== Chchd6 MICOS complex subunit Mic25, Mus musculus (entries 1 to 182 of 364) ==

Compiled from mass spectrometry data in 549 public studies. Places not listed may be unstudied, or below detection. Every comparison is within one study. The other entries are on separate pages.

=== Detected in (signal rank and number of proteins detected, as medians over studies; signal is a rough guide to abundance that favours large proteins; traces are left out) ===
• primary neurons  rank 500 of 9200 (1 study)
• oocytes and preimplantation embryos  rank 410 of 2600 (1 study)
• Purkinje cells  rank 480 of 2600 (1 study)
• germinal vesicle oocytes  rank 620 of 3800 (2 studies, 530 to 710)
• spermatocytes  rank 880 of 7000 (1 study)
• oocytes  rank 520 of 2000 (7 studies, 250 to 1300)
• round spermatids  rank 920 of 6100 (2 studies, 760 to 1100)
• hypothalamus  rank 850 of 5000 (8 studies, middle half 790 to 980)
• kidney tubules  rank 990 of 6100 (2 studies, 850 to 1100)
• striatum  rank 870 of 4600 (8 studies, middle half 660 to 990)
• 1-cell embryo  rank 600 of 2000 (2 studies, 530 to 670)
• 4-cell embryo  rank 560 of 1700 (4 studies, 510 to 1300)
• full-grown oocytes  rank 780 of 3200 (2 studies, 500 to 1100)
• morula  rank 680 of 2400 (4 studies, 460 to 1500)
• 2-cell embryo  rank 600 of 1800 (2 studies, 540 to 670)
• 8-cell embryo  rank 630 of 1900 (4 studies, 520 to 1500)
• late 2-cell embryo  rank 1100 of 5200 (2 studies, 830 to 1300)
• thalamus  rank 1100 of 5200 (2 studies, 710 to 1400)
• gonadal white adipocytes  rank 1300 of 7600 (1 study)
• ventral tegmental area  rank 860 of 3200 (1 study)
• mini-oocytes  rank 1200 of 6000 (1 study)
• motor cortex  rank 700 of 2100 (1 study)
• MII oocytes  rank 1100 of 5200 (3 studies, 730 to 1500)
• olfactory bulb  rank 890 of 3200 (2 studies, 700 to 1100)
• frontal cortex  rank 830 of 2800 (2 studies, 680 to 990)
• late 1-cell embryo  rank 1200 of 5200 (2 studies, 930 to 1400)
• metaphase II oocytes  rank 660 of 1600 (1 study)
• medial prefrontal cortex  rank 800 of 2400 (1 study)
• brown adipose tissue  rank 1000 of 3800 (12 studies, middle half 840 to 1100)
• hippocampus  rank 1100 of 4100 (44 studies, middle half 800 to 1500)
• glomerulus  rank 1200 of 5100 (4 studies, 970 to 3000)
• epididymal white adipose tissue  rank 1200 of 4800 (5 studies, 790 to 1800)
• brain  rank 1200 of 5000 (44 studies, middle half 930 to 1700)
• brain endothelial cells  rank 1100 of 4300 (5 studies, 600 to 2300)
• Neuro-2a cells  rank 1500 of 6900 (3 studies, 1100 to 2700)
• brainstem  rank 1200 of 5000 (2 studies, 1000 to 1400)
• cultured hippocampal neurons  rank 1200 of 4400 (1 study)
• cortical neurons  rank 1300 of 5200 (8 studies, middle half 1000 to 1700)
• sperm  rank 1200 of 4200 (3 studies, 540 to 1400)
• adipose tissue  rank 1400 of 6500 (1 study)
• visceral adipose tissue  rank 1400 of 6300 (2 studies, 1400 to 1500)
• kidney medullary cells  rank 1200 of 4200 (1 study)
• retina  rank 1200 of 4400 (13 studies, middle half 1100 to 1600)
• cortex  rank 1100 of 3400 (4 studies, 760 to 1900)
• caudate putamen  rank 720 of 1500 (1 study)
• cerebral cortex  rank 1300 of 4500 (15 studies, middle half 830 to 1600)
• forebrain excitatory neurons  rank 1300 of 4700 (1 study)
• left ventricle  rank 1300 of 4700 (6 studies, 1200 to 2000)
• dentate gyrus  rank 1200 of 3800 (2 studies, 680 to 1700)
• circle of Willis  rank 1200 of 4000 (1 study)
• cerebral microvessels  rank 940 of 2300 (1 study)
• prefrontal cortex  rank 1500 of 5600 (4 studies, 1100 to 2900)
• cerebellum  rank 1200 of 3500 (10 studies, middle half 970 to 1600)
• subcutaneous adipose tissue  rank 1600 of 6200 (2 studies, 1300 to 1800)
• right ventricle  rank 1400 of 4800 (4 studies, 1300 to 2200)
• blastocyst  rank 1300 of 4200 (5 studies, 760 to 2100)
• kidney  rank 1400 of 5100 (25 studies, middle half 1200 to 2000)
• spinal cord  rank 1200 of 3300 (5 studies, 840 to 1600)
• mIMCD-3 cells  rank 1400 of 5100 (2 studies, 1400 to 1500)
• thoracic aorta  rank 1800 of 7900 (1 study)
• nucleus accumbens  rank 820 of 1500 (3 studies, 730 to 880)
• cortico-hippocampal neurons  rank 1300 of 3800 (1 study)
• spermatogonia  rank 1700 of 5900 (2 studies, 1400 to 1900)
• hippocampal neurons  rank 1800 of 7300 (2 studies, 1300 to 2400)
• forebrain  rank 1900 of 7600 (1 study)
• corpus callosum  rank 1600 of 5100 (2 studies, 1000 to 2100)
• left atrium  rank 1600 of 5300 (2 studies, 1300 to 1900)
• hippocampal CA pyramidal cell layer  rank 1400 of 3800 (1 study)
• dorsal root ganglion  rank 2000 of 7900 (3 studies, 1700 to 2600)
• superior mesenteric artery  rank 1100 of 2400 (1 study)
• right atrium  rank 1700 of 5500 (2 studies, 1300 to 2000)
• lung tumor  rank 1600 of 5000 (2 studies, 1200 to 2000)
• heart  rank 1400 of 3800 (28 studies, middle half 1100 to 1700)
• jejunum  rank 2000 of 7600 (2 studies, 160 to 3800)
• LM3 cells  rank 1800 of 5800 (1 study)
• medial forebrain bundle  rank 920 of 1500 (1 study)
• testis  rank 1700 of 5200 (9 studies, middle half 1300 to 2700)
• astrocytes  rank 2000 of 6800 (2 studies, 980 to 3000)
• intestinal crypts  rank 1600 of 4100 (1 study)
• cortical cultures  rank 1300 of 2700 (2 studies, 490 to 2000)
• 3T3-L1 adipocytes  rank 1100 of 2200 (1 study)
• reprogrammed hepatocytes  rank 1500 of 3800 (1 study)
• KP-1 cells  rank 1500 of 3600 (1 study)
• dentate gyrus granule cell layer  rank 1500 of 3700 (1 study)
• Hepa 1-6 cells  rank 1700 of 4500 (1 study)
• mesangial cells  rank 1500 of 3500 (1 study)
• ventral mesencephalon  rank 970 of 1500 (1 study)
• pancreatic cancer cells  rank 2200 of 7100 (1 study)
• mixed forebrain culture  rank 1500 of 3300 (1 study)
• liver-recruited macrophages  rank 1700 of 4600 (1 study)
• hepatocytes  rank 2100 of 6600 (3 studies, 1900 to 4600)
• renal proximal tubule cells  rank 1200 of 2000 (1 study)
• splenic red pulp macrophages  rank 2200 of 6400 (1 study)
• microglia  rank 2200 of 6300 (5 studies, 1600 to 3200)
• ovary  rank 2300 of 6900 (2 studies, 620 to 4000)
• hippocampal graft (Homo sapiens with Mus musculus)  rank 2400 of 7600 (1 study)
• skin fibroblasts  rank 2100 of 5400 (1 study)
• cortical neurons (Mus musculus with West Nile virus)  rank 2000 of 4800 (1 study)
• cardiac outflow tract  rank 2200 of 6200 (1 study)
• skeletal muscle fibers  rank 1200 of 1800 (1 study)
• embryo  rank 2100 of 5400 (2 studies, 1300 to 2900)
• MH22a cells  rank 2300 of 6300 (1 study)
• LLC cells  rank 2100 of 5500 (1 study)
• KPK cells  rank 1700 of 3700 (1 study)
• BV-2 cells  rank 2300 of 6200 (3 studies, 1700 to 4100)
• cardiomyocytes  rank 2200 of 5800 (2 studies, 2000 to 2400)
• MIN6 cells  rank 2700 of 8300 (1 study)
• embryonic cerebral cortex  rank 2300 of 6200 (2 studies, 1700 to 2900)
• pancreatic epithelial cells  rank 2200 of 5400 (1 study)
• neural retina  rank 2200 of 5300 (1 study)
• pancreatic islets  rank 2300 of 5900 (5 studies, 1400 to 3500)
• hepatoma cells  rank 2800 of 8600 (1 study)
• blood progenitor cells  rank 2700 of 8300 (1 study)
• subcutaneous white adipose tissue  rank 2400 of 6100 (3 studies, 2400 to 3600)
• N9 microglia  rank 2500 of 6300 (1 study)
• B16 cells  rank 2300 of 5600 (1 study)
• pancreatic cancer organoids  rank 2200 of 5100 (1 study)
• calvarial osteoblasts  rank 2200 of 4800 (1 study)
• sciatic nerve  rank 2600 of 6700 (4 studies, 2100 to 2900)
• RAW264.7 cells (Mus musculus with Streptococcus suis)  rank 1700 of 2800 (1 study)
• gastrocnemius muscle  rank 2000 of 4100 (3 studies, 560 to 3600)
• NIH-3T3 cells  rank 2200 of 4900 (3 studies, 1800 to 3300)
• Ba/F3 cells  rank 2400 of 5300 (2 studies, 2300 to 2400)
• sublingual gland  rank 2000 of 3900 (1 study)
• pluripotent stem cells  rank 2700 of 7000 (1 study)
• neural stem cells  rank 2100 of 4000 (3 studies, 1600 to 3600)
• reticulocytes  rank 1600 of 2500 (1 study)
• cortical cultures (Mus musculus with Human alphaherpesvirus 1)  rank 2100 of 4100 (1 study)
• pancreas  rank 2800 of 7400 (2 studies, 1800 to 3900)
• intestine  rank 2900 of 7600 (3 studies, 2900 to 3700)
• small cell lung cancer cells  rank 2500 of 5700 (1 study)
• muscle  rank 2000 of 3500 (1 study)
• immortalized bone marrow-derived macrophages  rank 2200 of 4400 (3 studies, 1400 to 2600)
• spinal cord stem cell cultures  rank 2400 of 4900 (1 study)
• lung fibroblasts  rank 2900 of 7100 (1 study)
• mammary tumor cells  rank 1800 of 2700 (1 study)
• colon epithelium (Mus musculus with Citrobacter rodentium)  rank 2700 of 6300 (1 study)
• GT1-7 cells  rank 2100 of 3700 (1 study)
• glomeruli  rank 3400 of 9700 (1 study)
• glomerular endothelial cells  rank 2200 of 4000 (1 study)
• colon epithelial cells  rank 2900 of 6800 (3 studies, 2500 to 3900)
• C2C12 myotubes  rank 2600 of 5300 (2 studies, 1600 to 3500)
• alveolar type 2 cells  rank 2200 of 3700 (1 study)
• primary myoblasts  rank 2500 of 5000 (2 studies, 2200 to 2800)
• heart infarct border zone  rank 1900 of 2900 (1 study)
• quadriceps muscle  rank 2500 of 4700 (2 studies, 2100 to 2800)
• podocytes  rank 2700 of 5500 (2 studies, 1200 to 4100)
• J774A.1 cells  rank 2800 of 5900 (1 study)
• AML12 cells  rank 2800 of 5800 (2 studies, 2000 to 3500)
• kidney glomerulus  rank 3400 of 8800 (1 study)
• NSC-34 cells  rank 2900 of 6300 (1 study)
• submandibular gland  rank 2300 of 3900 (1 study)
• NCU10K cells  rank 2200 of 3600 (1 study)
• gastruloids  rank 2600 of 5000 (1 study)
• lung adenocarcinoma cells  rank 2800 of 5500 (1 study)
• tendon  rank 2300 of 3600 (1 study)
• MEF cells  rank 2700 of 5100 (1 study)
• fibroblasts  rank 3000 of 6400 (2 studies, 2800 to 3300)
• peritoneal macrophages  rank 3200 of 6800 (1 study)
• aorta  rank 2500 of 4200 (2 studies, 2300 to 2700)
• AML cells  rank 2900 of 5600 (1 study)
• Y1 cells  rank 2300 of 3400 (1 study)
• lung  rank 3000 of 5700 (10 studies, middle half 2300 to 4100)
• bone marrow  rank 3000 of 5800 (2 studies, 1400 to 4600)
• CD4+ T cells  rank 3400 of 7100 (3 studies, 2800 to 4100)
• head  rank 3100 of 5800 (1 study)
• Pfa1 cells  rank 2600 of 4100 (1 study)
• neuroblastoma tumor  rank 3700 of 8200 (2 studies, 3400 to 4000)
• cultured microglia  rank 3400 of 7000 (1 study)
• Th17 cells  rank 3200 of 6000 (1 study)
• lymph node T cells  rank 3400 of 7000 (1 study)
• posterior presomitic mesoderm  rank 3500 of 7400 (1 study)
• paw skin  rank 3400 of 6900 (2 studies, 2900 to 4000)
• RAW264.7 cells  rank 3000 of 5300 (3 studies, 2800 to 3200)
• somites  rank 3600 of 7500 (1 study)
• neocortex  rank 3000 of 5100 (1 study)
• BMA3.1A7 cells  rank 3200 of 5500 (1 study)
• peritoneal mast cells  rank 2900 of 4700 (1 study)
• T cells  rank 3700 of 7400 (1 study)
• bone marrow-derived macrophages  rank 3400 of 6200 (5 studies, 1400 to 4500)
• femur  rank 3400 of 6200 (1 study)
• macrophages  rank 3200 of 5500 (2 studies, 2700 to 3700)